**CELE_Y46D2A.2, CUB_2 domain-containing protein in Caenorhabditis elegans**

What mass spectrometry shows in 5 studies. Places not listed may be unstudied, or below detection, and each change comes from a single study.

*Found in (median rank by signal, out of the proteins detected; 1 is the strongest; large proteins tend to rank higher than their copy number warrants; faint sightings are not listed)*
  intestine — no. 1300 of 2100 (1 study)

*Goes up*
  UV-B (60 mJ/cm2, 6 h) vs mock treatment [whole L1 larvae of Caenorhabditis elegans (wild type N2)]: 1.7× (n=5)
  adult day 12 vs adult day 2, both control RNAi [whole adult Caenorhabditis elegans worms fed E. coli HT115]: 2.1× (n=5)
  vhl-1(ok161) mutant vs wild type [young adult Caenorhabditis elegans worms]: 3.7× (n=3)

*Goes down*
  daf-2(e1370) vs wild type, both at day 15 of adulthood [whole adult C. elegans worms]: quantified only in WT day 15 (n=4)
  tif-1A RNAi vs control RNAi at adult day 12 [whole adult Caenorhabditis elegans worms fed E. coli HT115]: 1.6× (n=5)

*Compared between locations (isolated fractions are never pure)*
  gonad vs intestine, single-worm tissue [Caenorhabditis elegans]: quantified only in intestine, 1 worm (n=6)
  gonad vs intestine, tissue pooled from five worms [Caenorhabditis elegans]: quantified only in intestine, 5 worms (n=4)